Protein composition of small intestine from NSG mice (rows 1–257 of 5154)

The small intestine was collected from immunodeficient NSG mice treated with vehicle, wild-type L-asparaginase or the Q59L variant. Samples were taken between day 0 and day 8 and are pooled here. The intestinal lining renews rapidly and relies on amino acids such as glutamine, which the wild-type enzyme also depletes.

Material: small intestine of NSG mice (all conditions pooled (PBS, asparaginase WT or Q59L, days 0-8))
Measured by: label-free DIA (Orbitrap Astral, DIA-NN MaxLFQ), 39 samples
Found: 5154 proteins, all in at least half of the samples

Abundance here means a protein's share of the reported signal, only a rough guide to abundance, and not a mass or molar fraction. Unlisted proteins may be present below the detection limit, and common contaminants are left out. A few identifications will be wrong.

gene	name	abundance (%)	seen_in
Actb/Actg1	Actin, cytoplasmic 1	2.5	39/39
H4c1	Histone H4	0.92	39/39
Txn	Thioredoxin	0.8	39/39
Krt8	Keratin, type II cytoskeletal 8	0.66	39/39
Myh11	Myosin-11	0.61	39/39
Krt19	Keratin, type I cytoskeletal 19	0.61	39/39
Fabp6	Gastrotropin	0.57	39/39
Hspa5	Endoplasmic reticulum chaperone BiP	0.57	39/39
Ldha	L-lactate dehydrogenase A chain	0.56	39/39
Calm1/Calm2/Calm3	Calmodulin-1	0.55	39/39
Gapdh	Glyceraldehyde-3-phosphate dehydrogenase	0.54	39/39
Myl9	Myosin regulatory light polypeptide 9	0.54	39/39
Eef1a1	Elongation factor 1-alpha 1	0.53	39/39
Pdia3	Protein disulfide-isomerase A3	0.5	39/39
Hsp90ab1	Heat shock protein HSP 90-beta	0.49	39/39
Actg2	Actin, gamma-enteric smooth muscle	0.45	39/39
Mdh1	Malate dehydrogenase, cytoplasmic	0.44	39/39
Rplp2	Large ribosomal subunit protein P2	0.43	39/39
Ppia	Peptidyl-prolyl cis-trans isomerase A	0.42	39/39
H1-2	Histone H1.2	0.42	39/39
Tuba1a	Tubulin alpha-1A chain	0.38	39/39
Ptma	Prothymosin alpha	0.36	39/39
Aldob	Fructose-bisphosphate aldolase B	0.35	39/39
Ywhaz	14-3-3 protein zeta/delta	0.35	39/39
Myl6	Myosin light polypeptide 6	0.32	39/39
Hnrnpk	Heterogeneous nuclear ribonucleoprotein K	0.31	39/39
P4hb	Protein disulfide-isomerase	0.28	39/39
Pfn1	Profilin-1	0.27	39/39
Eif4a1	Eukaryotic initiation factor 4A-I	0.27	39/39
Rps3	Small ribosomal subunit protein uS3	0.26	39/39
S100a10	Protein S100-A10	0.26	39/39
Slc25a5	ADP/ATP translocase 2	0.26	39/39
Atp5f1a	ATP synthase F(1) complex subunit alpha, mitochondrial	0.26	39/39
Vil1	Villin-1	0.26	39/39
Vim	Vimentin	0.25	39/39
Atp1a1	Sodium/potassium-transporting ATPase subunit alpha-1	0.25	39/39
Rack1	Small ribosomal subunit protein RACK1	0.24	39/39
Ckb	Creatine kinase B-type	0.24	39/39
H2bc18	Histone H2B type 2-B	0.24	39/39
Rps27a	Ubiquitin-ribosomal protein eS31 fusion protein	0.23	39/39
Pgk1	Phosphoglycerate kinase 1	0.23	39/39
Npm1	Nucleophosmin	0.23	39/39
Hadh	Hydroxyacyl-coenzyme A dehydrogenase, mitochondrial	0.23	39/39
Cox5b	Cytochrome c oxidase subunit 5B, mitochondrial	0.23	39/39
Actn4	Alpha-actinin-4	0.22	39/39
Flna	Filamin-A	0.22	39/39
Hnrnpa2b1	Heterogeneous nuclear ribonucleoproteins A2/B1	0.22	39/39
Rpl6	Large ribosomal subunit protein eL6	0.22	39/39
Hspa9	Stress-70 protein, mitochondrial	0.22	39/39
Cs	Citrate synthase, mitochondrial	0.21	39/39
Hspa8	Heat shock cognate 71 kDa protein	0.21	39/39
Rps16	Small ribosomal subunit protein uS9	0.21	39/39
Tpi1	Triosephosphate isomerase	0.21	39/39
Hspe1	10 kDa heat shock protein, mitochondrial	0.2	39/39
Ywhae	14-3-3 protein epsilon	0.2	39/39
Hba	Hemoglobin subunit alpha	0.2	39/39
Krt20	Keratin, type I cytoskeletal 20	0.2	39/39
Hspd1	60 kDa heat shock protein, mitochondrial	0.2	39/39
Ncl	Nucleolin	0.2	39/39
Atp5f1b	ATP synthase F(1) complex catalytic subunit beta, mitochondrial	0.19	39/39
Rps12	Small ribosomal subunit protein eS12	0.19	38/39
Hnrnpa3	Heterogeneous nuclear ribonucleoprotein A3	0.19	39/39
Rpl17	Large ribosomal subunit protein uL22	0.19	39/39
Kdm2b	Lysine-specific demethylase 2B	0.19	37/39
H1-4	Histone H1.4	0.19	39/39
Pkm	Pyruvate kinase PKM	0.19	39/39
Set	Protein SET	0.19	39/39
H2az1/H2az2	Histone H2A.Z	0.19	39/39
Ptms	Parathymosin	0.18	39/39
Maoa	Amine oxidase [flavin-containing] A	0.18	39/39
Tpm2	Tropomyosin beta chain	0.18	39/39
Dstn	Destrin	0.18	39/39
Scp2	Sterol carrier protein 2	0.17	39/39
Nme1	Nucleoside diphosphate kinase A	0.17	39/39
Tagln	Transgelin	0.17	39/39
Rps28	Small ribosomal subunit protein eS28	0.17	39/39
Cdh17	Cadherin-17	0.17	39/39
Tpm1	Tropomyosin alpha-1 chain	0.16	39/39
Tufm	Elongation factor Tu, mitochondrial	0.16	39/39
Hbb-bs	Beta-globin	0.16	39/39
Cald1	Caldesmon 1	0.16	39/39
Tmsb4x	Thymosin beta-4	0.16	39/39
Anxa2	Annexin A2	0.16	39/39
Tagln2	Transgelin-2	0.16	39/39
Rps9	Small ribosomal subunit protein uS4	0.16	39/39
Hmgb1	High mobility group protein B1	0.16	39/39
Cox7c	Cytochrome c oxidase subunit 7C, mitochondrial	0.16	39/39
Cox4i1	Cytochrome c oxidase subunit 4 isoform 1, mitochondrial	0.16	39/39
Fabp2	Fatty acid-binding protein, intestinal	0.15	39/39
Hadhb	Trifunctional enzyme subunit beta, mitochondrial	0.15	39/39
Gpi	Glucose-6-phosphate isomerase	0.15	39/39
Serpina1b	Alpha-1-antitrypsin 1-2	0.15	39/39
Tkt	Transketolase	0.15	39/39
Vcp	Transitional endoplasmic reticulum ATPase	0.15	39/39
Myh9	Myosin-9	0.15	39/39
Aldh9a1	4-trimethylaminobutyraldehyde dehydrogenase	0.15	39/39
Prdx6	Peroxiredoxin-6	0.15	39/39
Calr	Calreticulin	0.15	39/39
Hsp90b1	Endoplasmin	0.15	39/39
Acta1	Actin, alpha skeletal muscle	0.15	38/39
Sri	Sorcin	0.14	39/39
Psme1	Proteasome activator complex subunit 1	0.14	39/39
Psma7	Proteasome subunit alpha type-7	0.14	39/39
Gdi2	Rab GDP dissociation inhibitor beta	0.14	39/39
Eno1	Alpha-enolase	0.14	39/39
Tpm3	Tropomyosin alpha-3 chain	0.14	36/39
Actn1	Alpha-actinin-1	0.14	39/39
Hkdc1	Hexokinase HKDC1	0.14	39/39
Tuba4a	Tubulin alpha-4A chain	0.14	39/39
Atp5pf	ATP synthase peripheral stalk subunit F6, mitochondrial	0.13	39/39
Rps21	Small ribosomal subunit protein eS21	0.13	39/39
Pls1	Plastin-1	0.13	39/39
Rps15a	Small ribosomal subunit protein uS8	0.13	39/39
Rpl9	Large ribosomal subunit protein uL6	0.13	39/39
Tubb4b	Tubulin beta-4B chain	0.13	39/39
Hnrnpd	Heterogeneous nuclear ribonucleoprotein D0	0.12	39/39
Sar1b	Small COPII coat GTPase SAR1B	0.12	39/39
Glud1	Glutamate dehydrogenase 1, mitochondrial	0.12	39/39
Cnn1	Calponin-1	0.12	39/39
Ahnak	AHNAK nucleoprotein	0.12	39/39
Tpt1	Translationally-controlled tumor protein	0.12	39/39
Arg2	Arginase-2, mitochondrial	0.12	39/39
Rps25	Small ribosomal subunit protein eS25	0.12	39/39
Des	Desmin	0.12	39/39
Apoa1	Apolipoprotein A-I	0.12	39/39
Mylk	Myosin light chain kinase, smooth muscle	0.12	39/39
Rpl4	Large ribosomal subunit protein uL4	0.12	39/39
Adgrg4	Adhesion G-protein coupled receptor G4	0.12	39/39
Rpl35a	Large ribosomal subunit protein eL33	0.12	39/39
Cmpk1	UMP-CMP kinase	0.11	39/39
Anxa4	Annexin A4	0.11	39/39
Ppa1	Inorganic pyrophosphatase	0.11	39/39
Isg15	Ubiquitin-like protein ISG15	0.11	38/39
Rpl13a	Large ribosomal subunit protein uL13	0.11	39/39
Serpinb1a	Leukocyte elastase inhibitor A	0.11	39/39
Aco2	Aconitate hydratase, mitochondrial	0.11	39/39
Lgals2	Galectin-2	0.1	39/39
Sptan1	Spectrin alpha chain, non-erythrocytic 1	0.1	39/39
Acadl	Long-chain specific acyl-CoA dehydrogenase, mitochondrial	0.1	39/39
Lmnb1	Lamin-B1	0.1	39/39
Aldh2	Aldehyde dehydrogenase, mitochondrial	0.1	39/39
Anpep	Aminopeptidase N	0.1	39/39
Aldh1a1	Aldehyde dehydrogenase 1A1	0.1	39/39
Stip1	Stress-induced-phosphoprotein 1	0.1	39/39
Atp5f1c	ATP synthase F(1) complex subunit gamma, mitochondrial	0.1	39/39
Agr2	Anterior gradient protein 2 homolog	0.1	39/39
Calml4	Calmodulin-like protein 4	0.1	39/39
Gmds	GDP-mannose 4,6 dehydratase	0.1	39/39
Rala	Ras-related protein Ral-A	0.099	37/39
Rps6	Small ribosomal subunit protein eS6	0.099	39/39
Mttp	Microsomal triglyceride transfer protein large subunit	0.099	39/39
Pgm5	Phosphoglucomutase-like protein 5	0.099	39/39
Atp5pd	ATP synthase peripheral stalk subunit d, mitochondrial	0.098	39/39
Sdha	Succinate dehydrogenase [ubiquinone] flavoprotein subunit, mitochondrial	0.098	39/39
Hnrnpa1	Heterogeneous nuclear ribonucleoprotein A1	0.097	39/39
Lgals4	Galectin-4	0.097	39/39
Arf5	ADP-ribosylation factor 5	0.097	39/39
Gsto1	Glutathione S-transferase omega-1	0.097	39/39
Csrp1	Cysteine and glycine-rich protein 1	0.097	39/39
Nme2	Nucleoside diphosphate kinase B	0.097	39/39
Rps14	Small ribosomal subunit protein uS11	0.096	39/39
Sptbn1	Spectrin beta chain, non-erythrocytic 1	0.095	39/39
Cycs	Cytochrome c, somatic	0.095	39/39
Ywhag	14-3-3 protein gamma	0.093	39/39
Srsf6	Serine/arginine-rich splicing factor 6	0.092	39/39
Serpina3k	Serine protease inhibitor A3K	0.092	39/39
Fh	Fumarate hydratase, mitochondrial	0.092	39/39
Pgd	6-phosphogluconate dehydrogenase, decarboxylating	0.092	39/39
Lman2	Vesicular integral-membrane protein VIP36	0.092	37/39
Wdr1	WD repeat-containing protein 1	0.091	39/39
Msn	Moesin	0.091	39/39
Anp32a	Acidic leucine-rich nuclear phosphoprotein 32 family member A	0.091	39/39
Rps2	Small ribosomal subunit protein uS5	0.09	39/39
Psmb1	Proteasome subunit beta type-1	0.09	39/39
Atp2a2	Sarcoplasmic/endoplasmic reticulum calcium ATPase 2	0.089	39/39
Palld	Palladin	0.089	39/39
Rab1a	Ras-related protein Rab-1A	0.089	38/39
Cat	Catalase	0.088	39/39
Taldo1	Transaldolase	0.088	39/39
Lgals8	Galectin-8	0.088	39/39
Rpl13	Large ribosomal subunit protein eL13	0.087	39/39
Stmn1	Stathmin	0.087	39/39
Pa2g4	Proliferation-associated protein 2G4	0.087	39/39
Arpc2	Actin-related protein 2/3 complex subunit 2	0.087	39/39
Acadm	Medium-chain specific acyl-CoA dehydrogenase, mitochondrial	0.087	39/39
Pdia4	Protein disulfide-isomerase A4	0.087	39/39
Rps19	Small ribosomal subunit protein eS19	0.087	39/39
Aldoa	Fructose-bisphosphate aldolase A	0.086	39/39
Idh1	Isocitrate dehydrogenase [NADP] cytoplasmic	0.086	39/39
Serbp1	SERPINE1 mRNA-binding protein 1	0.086	39/39
Lmna	Prelamin-A/C	0.085	39/39
Dlst	Dihydrolipoyllysine-residue succinyltransferase component of 2-oxoglutarate dehydrogenase complex, mitochondrial	0.085	39/39
Dld	Dihydrolipoyl dehydrogenase, mitochondrial	0.085	39/39
Otc	Ornithine transcarbamylase, mitochondrial	0.085	39/39
Acads	Short-chain specific acyl-CoA dehydrogenase, mitochondrial	0.084	39/39
Prdx5	Peroxiredoxin-5, mitochondrial	0.084	39/39
Cndp2	Cytosolic non-specific dipeptidase	0.084	39/39
Txnl1	Thioredoxin-like protein 1	0.084	39/39
Arpc4	Actin-related protein 2/3 complex subunit 4	0.084	35/39
Nedd8	Ubiquitin-like protein NEDD8	0.084	39/39
C1qbp	Complement component 1 Q subcomponent-binding protein, mitochondrial	0.083	39/39
Lum	Lumican	0.083	39/39
Dnpep	Aspartyl aminopeptidase	0.083	39/39
Uqcrc2	Cytochrome b-c1 complex subunit 2, mitochondrial	0.082	39/39
Tpm3-rs7	Tropomyosin 3, related sequence 7	0.082	39/39
Ywhab	14-3-3 protein beta/alpha	0.081	39/39
Actr3	Actin-related protein 3	0.081	39/39
Canx	Calnexin	0.08	39/39
Cttn	Src substrate cortactin	0.08	39/39
Cps1	Carbamoyl-phosphate synthase [ammonia], mitochondrial	0.08	39/39
Gpx1	Glutathione peroxidase 1	0.08	39/39
Ndufs4	NADH dehydrogenase [ubiquinone] iron-sulfur protein 4, mitochondrial	0.079	39/39
Lasp1	LIM and SH3 domain protein 1	0.079	39/39
Hsp90aa1	Heat shock protein HSP 90-alpha	0.079	39/39
Aldh1b1	Aldehyde dehydrogenase X, mitochondrial	0.078	39/39
Pgam1	Phosphoglycerate mutase 1	0.078	39/39
Rpl15	Large ribosomal subunit protein eL15	0.078	39/39
Rps18	Small ribosomal subunit protein uS13	0.077	39/39
Sfn	14-3-3 protein sigma	0.077	39/39
H1-0	Histone H1.0	0.077	39/39
Syncrip	Heterogeneous nuclear ribonucleoprotein Q	0.077	39/39
Lin7c	Protein lin-7 homolog C	0.077	39/39
Psmb3	Proteasome subunit beta type-3	0.076	39/39
Pabpc1	Polyadenylate-binding protein 1	0.076	39/39
Cotl1	Coactosin-like protein	0.076	39/39
Krt18	Keratin, type I cytoskeletal 18	0.076	39/39
Ces1f	Carboxylesterase 1F	0.076	39/39
Cyb5r3	NADH-cytochrome b5 reductase 3	0.075	39/39
Eif4b	Eukaryotic translation initiation factor 4B	0.075	39/39
Sucla2	Succinate--CoA ligase [ADP-forming] subunit beta, mitochondrial	0.075	39/39
Ezr	Ezrin	0.074	39/39
Oxct1	Succinyl-CoA:3-ketoacid coenzyme A transferase 1, mitochondrial	0.074	39/39
Rps3a	Small ribosomal subunit protein eS1	0.074	39/39
Ewsr1	RNA-binding protein EWS	0.074	39/39
Rpsa	Small ribosomal subunit protein uS2	0.073	39/39
Nucb1	Nucleobindin-1	0.073	39/39
Rnh1	Ribonuclease inhibitor	0.073	39/39
Rps10	Small ribosomal subunit protein eS10	0.073	36/39
Ces2c	Acylcarnitine hydrolase	0.073	39/39
Lta4h	Leukotriene A-4 hydrolase	0.073	39/39
Cfl2	Cofilin-2	0.073	39/39
Rps11	Small ribosomal subunit protein uS17	0.072	39/39
Snrnp70	U1 small nuclear ribonucleoprotein 70 kDa	0.072	39/39
Apoa4	Apolipoprotein A-IV	0.072	39/39
Fkbp1a	Peptidyl-prolyl cis-trans isomerase FKBP1A	0.072	39/39
Acaa1a	3-ketoacyl-CoA thiolase A, peroxisomal	0.072	39/39
Rpl3	Large ribosomal subunit protein uL3	0.072	39/39
Srsf1	Serine/arginine-rich splicing factor 1	0.072	39/39
Pfkp	ATP-dependent 6-phosphofructokinase, platelet type	0.072	39/39
Nars1	Asparagine--tRNA ligase, cytoplasmic	0.071	39/39
Akr1a1	Aldo-keto reductase family 1 member A1	0.071	39/39
Vcl	Vinculin	0.071	39/39
Hdlbp	Vigilin	0.071	39/39
Ctsb	Cathepsin B	0.071	39/39
Myo1d	Unconventional myosin-Id	0.071	39/39
H1-1	Histone H1.1	0.071	39/39
Rpl5	Large ribosomal subunit protein uL18	0.071	39/39

Gastrotropin (FABP6), the bile acid-binding protein of the ileum, ranks among the top entries. Other epithelial markers present include villin-1, aldolase B and keratins 8 and 19. Myosin-11, enteric gamma-actin and myosin light chains come from the muscular wall.